Oryctolagus cuniculus Alpha-2-HS-glycoprotein (AHSG)

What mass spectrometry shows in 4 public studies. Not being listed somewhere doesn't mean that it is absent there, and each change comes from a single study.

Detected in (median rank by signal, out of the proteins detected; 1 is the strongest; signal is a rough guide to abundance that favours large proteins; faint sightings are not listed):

heart left ventricle  rank 320 of 4300 (1 study)
seminal plasma  rank 170 of 460 (1 study)
liver  rank 280 of 1100 (1 study)
liver (Oryctolagus cuniculus with Rabbit haemorrhagic disease virus)  rank 750 of 1200 (1 study)

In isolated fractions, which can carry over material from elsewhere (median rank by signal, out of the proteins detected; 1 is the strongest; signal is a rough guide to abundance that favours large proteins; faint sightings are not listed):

blood serum, depleted of abundant proteins (Oryctolagus cuniculus with Schistosoma japonicum)  rank 11 of 280 (1 study)
blood serum, depleted of abundant proteins  rank 18 of 310 (1 study)